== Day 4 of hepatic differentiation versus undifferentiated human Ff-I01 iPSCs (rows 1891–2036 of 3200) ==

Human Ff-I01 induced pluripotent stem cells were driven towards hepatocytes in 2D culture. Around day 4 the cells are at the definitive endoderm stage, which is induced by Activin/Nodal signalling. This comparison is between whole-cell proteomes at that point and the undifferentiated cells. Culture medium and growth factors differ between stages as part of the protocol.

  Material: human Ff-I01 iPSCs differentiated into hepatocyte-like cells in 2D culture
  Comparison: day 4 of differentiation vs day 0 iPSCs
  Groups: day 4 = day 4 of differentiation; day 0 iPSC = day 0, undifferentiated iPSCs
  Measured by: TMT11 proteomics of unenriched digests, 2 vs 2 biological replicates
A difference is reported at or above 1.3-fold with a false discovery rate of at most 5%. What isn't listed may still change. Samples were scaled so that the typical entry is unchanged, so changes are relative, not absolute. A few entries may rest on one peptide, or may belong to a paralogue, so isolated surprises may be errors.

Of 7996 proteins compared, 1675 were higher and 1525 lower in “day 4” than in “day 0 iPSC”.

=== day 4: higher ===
Symbol	Protein name	Fold change	Consistent replicates
SLC5A3	Sodium/myo-inositol cotransporter	1.9×	2/2
TOMM20	Mitochondrial import receptor subunit TOM20 homolog	1.9×	2/2
F11R	Junctional adhesion molecule A	1.9×	2/2
MOSPD2	Motile sperm domain-containing protein 2	1.9×	2/2
AP1S2	AP-1 complex subunit sigma-2	1.9×	2/2
CAPG	Macrophage-capping protein	1.9×	2/2
RBMS1	RNA-binding motif, single-stranded-interacting protein 1	1.9×	2/2
DDHD1	Phospholipase DDHD1	1.9×	2/2
JMY	Junction-mediating and -regulatory protein	1.9×	2/2
LMAN2	Vesicular integral-membrane protein VIP36	1.9×	2/2
RIPOR1	Rho family-interacting cell polarization regulator 1	1.9×	2/2
PCMT1	Protein-L-isoaspartate O-methyltransferase	1.9×	2/2
BTN2A1	Butyrophilin subfamily 2 member A1	1.9×	2/2
LARP4B	La-related protein 4B	1.9×	2/2
EDEM3	ER degradation-enhancing alpha-mannosidase-like protein 3	1.9×	2/2
SUOX	Sulfite oxidase, mitochondrial	1.9×	2/2
FAM241B	Protein FAM241B	1.9×	2/2
PYM1	Partner of Y14 and mago	1.9×	2/2
MECP2	Methyl-CpG-binding protein 2	1.9×	2/2
RAB1A	Ras-related protein Rab-1A	1.9×	2/2
PSTPIP2	Proline-serine-threonine phosphatase-interacting protein 2	1.9×	2/2
CERS2	Ceramide synthase 2	1.9×	2/2
NSRP1	Nuclear speckle splicing regulatory protein 1	1.9×	2/2
DKFZp566H1924	Neuroplastin	1.9×	2/2
SP3	Transcription factor Sp3	1.9×	2/2
TMEM214	Transmembrane protein 214	1.9×	2/2
APEX2	DNA-(apurinic or apyrimidinic site) endonuclease 2	1.9×	2/2
VAPB	Vesicle-associated membrane protein-associated protein B/C	1.9×	2/2
H1-3	Histone H1.3	1.9×	2/2
ABCC10	ATP-binding cassette sub-family C member 10	1.9×	2/2
BAK1	Bcl-2 homologous antagonist/killer	1.9×	2/2
GPC2	Glypican-2	1.9×	2/2
TULP3	Tubby-related protein 3	1.9×	2/2
SLC38A10	Solute carrier family 38 member 10	1.9×	2/2
PVR	Poliovirus receptor	1.9×	2/2
RTKN	Rhotekin	1.9×	2/2
SLC35A2	UDP-galactose translocator	1.9×	2/2
MOGS	Mannosyl-oligosaccharide glucosidase	1.9×	2/2
TBX3	T-box transcription factor TBX3	1.9×	2/2
ALG8	Probable dolichyl pyrophosphate Glc1Man9GlcNAc2 alpha-1,3-glucosyltransferase	1.9×	2/2
EXT2	Exostosin-2	1.9×	2/2
TMEM245	Transmembrane protein 245	1.9×	2/2
ATXN7	Ataxin-7	1.9×	2/2
LARP1B	La-related protein 1B	1.9×	2/2
UFM1	Ubiquitin-fold modifier 1	1.9×	2/2
ERGIC1	Endoplasmic reticulum-Golgi intermediate compartment protein 1	1.9×	2/2
ILVBL	2-hydroxyacyl-CoA lyase 2	1.9×	2/2
CHST12	Carbohydrate sulfotransferase 12	1.9×	2/2
RYBP	RING1 and YY1-binding protein	1.9×	2/2
ZNF581	Zinc finger protein 581	1.9×	2/2
PNP	Purine nucleoside phosphorylase	1.9×	2/2
RHOF	Rho-related GTP-binding protein RhoF	1.9×	2/2
CDC42EP2	Cdc42 effector protein 2	1.9×	2/2
TIPRL	TIP41-like protein	1.9×	2/2
RAB7A	Ras-related protein Rab-7a	1.9×	2/2
SP1	Transcription factor Sp1	1.9×	2/2
RNF113A	E3 ubiquitin-protein ligase RNF113A	1.9×	2/2
LACTB	Serine beta-lactamase-like protein LACTB, mitochondrial	1.9×	2/2
ADAM10	Disintegrin and metalloproteinase domain-containing protein 10	1.9×	2/2
HYOU1	Hypoxia up-regulated protein 1	1.9×	2/2
LRCH4	Leucine-rich repeat and calponin homology domain-containing protein 4	1.9×	2/2
MBOAT2	Lysophospholipid acyltransferase 2	1.9×	2/2
ORMDL2	ORM1-like protein 2	1.9×	2/2
KAT2A	Histone acetyltransferase KAT2A	1.9×	2/2
RAB33B	Ras-related protein Rab-33B	1.9×	2/2
ZNF24	Zinc finger protein 24	1.9×	2/2
ERLIN1	Erlin-1	1.9×	2/2
SMAD2	Mothers against decapentaplegic homolog 2	1.9×	2/2
NUAK2	NUAK family SNF1-like kinase 2	1.9×	2/2
ZNF792	Zinc finger protein 792	1.9×	2/2
ARHGEF16	Rho guanine nucleotide exchange factor 16	1.9×	2/2
GSE1	Genetic suppressor element 1	1.9×	2/2
ARHGAP10	Rho GTPase-activating protein 10	1.9×	2/2

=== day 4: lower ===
Symbol	Description	Fold change	Consistent replicates
SCFD2	Sec1 family domain-containing protein 2	1.6×	2/2
DNAAF10	Dynein axonemal assembly factor 10	1.6×	2/2
ZC3H10	Zinc finger CCCH domain-containing protein 10	1.6×	2/2
SIX5	Homeobox protein SIX5	1.6×	2/2
C12orf43	Protein CUSTOS	1.6×	2/2
IFT172	Intraflagellar transport protein 172 homolog	1.6×	2/2
NFYB	Nuclear transcription factor Y subunit beta	1.6×	2/2
PNMA1	Paraneoplastic antigen Ma1	1.6×	2/2
LIMK1	LIM domain kinase 1	1.6×	2/2
ACOT13	Acyl-coenzyme A thioesterase 13	1.6×	2/2
BRAP	BRCA1-associated protein	1.6×	2/2
DIMT1	Dimethyladenosine transferase	1.6×	2/2
SCRIB	Protein scribble homolog	1.6×	2/2
LANCL2	LanC-like protein 2	1.6×	2/2
ACTR3B	Actin-related protein 3B	1.6×	2/2
CACUL1	CDK2-associated and cullin domain-containing protein 1	1.6×	2/2
PRUNE1	Exopolyphosphatase PRUNE1	1.6×	2/2
SHC1	SHC-transforming protein 1	1.6×	2/2
SIRT3	NAD-dependent protein deacetylase sirtuin-3, mitochondrial	1.6×	2/2
UFC1	Ubiquitin-fold modifier-conjugating enzyme 1	1.6×	2/2
OGFOD1	Prolyl 3-hydroxylase OGFOD1	1.6×	2/2
ISYNA1	Inositol-3-phosphate synthase 1	1.6×	2/2
CCBL1	Kynurenine--oxoglutarate transaminase 1	1.6×	2/2
NLE1	Notchless protein homolog 1	1.6×	2/2
RBM23	Probable RNA-binding protein 23	1.6×	2/2
RWDD4	RWD domain-containing protein 4	1.6×	2/2
EFNB1	Ephrin-B1	1.6×	2/2
SMC2	Structural maintenance of chromosomes protein 2	1.6×	2/2
SELENBP1	Methanethiol oxidase	1.6×	2/2
KYAT3	Kynurenine--oxoglutarate transaminase 3	1.6×	2/2
ATXN10	Ataxin-10	1.6×	2/2
SRRM2	Serine/arginine repetitive matrix protein 2	1.6×	2/2
CTSC	Dipeptidyl peptidase 1	1.6×	2/2
XPO5	Exportin-5	1.6×	2/2
MAP7	Ensconsin	1.6×	2/2
TXNDC17	Thioredoxin domain-containing protein 17	1.6×	2/2
PHPT1	14 kDa phosphohistidine phosphatase	1.6×	2/2
STK39	STE20/SPS1-related proline-alanine-rich protein kinase	1.6×	2/2
CNOT8	CCR4-NOT transcription complex subunit 8	1.6×	2/2
WDR48	WD repeat-containing protein 48	1.6×	2/2
TRIM27	Zinc finger protein RFP	1.6×	2/2
RFC3	Replication factor C subunit 3	1.6×	2/2
TRIM2	Tripartite motif-containing protein 2	1.6×	2/2
STYX	Serine/threonine/tyrosine-interacting protein	1.6×	2/2
LCP1	Plastin-2	1.6×	2/2
DPYSL4	Dihydropyrimidinase-related protein 4	1.6×	2/2
GCDH	Glutaryl-CoA dehydrogenase, mitochondrial	1.6×	2/2
GSTM1	Glutathione S-transferase Mu 1	1.6×	2/2
CAT	Catalase	1.6×	2/2
CDC26	Anaphase-promoting complex subunit CDC26	1.6×	2/2
ZC4H2	Zinc finger C4H2 domain-containing protein	1.6×	2/2
DDR1	Epithelial discoidin domain-containing receptor 1	1.6×	2/2
JAK1	Tyrosine-protein kinase JAK1	1.6×	2/2
PHKA2	Phosphorylase b kinase regulatory subunit alpha, liver isoform	1.6×	2/2
XPO6	Exportin-6	1.6×	2/2
QRICH1	Transcriptional regulator QRICH1	1.6×	2/2
CSE1L	Exportin-2	1.6×	2/2
MGST3	Microsomal glutathione S-transferase 3	1.6×	2/2
SLC7A1	High affinity cationic amino acid transporter 1	1.6×	2/2
PRPSAP1	Phosphoribosyl pyrophosphate synthase-associated protein 1	1.6×	2/2
TKT	Transketolase	1.6×	2/2
HSP90AB1	Heat shock protein HSP 90-beta	1.6×	2/2
IQGAP3	Ras GTPase-activating-like protein IQGAP3	1.6×	2/2
TRIM11	E3 ubiquitin-protein ligase TRIM11	1.6×	2/2
TIMM8A	Mitochondrial import inner membrane translocase subunit Tim8 A	1.6×	2/2
GMDS	GDP-mannose 4,6 dehydratase	1.6×	2/2
TTC38	Tetratricopeptide repeat protein 38	1.6×	2/2
CUL4A	Cullin-4A	1.6×	2/2
RABEPK	Rab9 effector protein with kelch motifs	1.6×	2/2
ANAPC1	Anaphase-promoting complex subunit 1	1.6×	2/2
OGA	Protein O-GlcNAcase	1.6×	2/2
SNX33	Sorting nexin-33	1.6×	2/2
TRIM71	E3 ubiquitin-protein ligase TRIM71	1.6×	2/2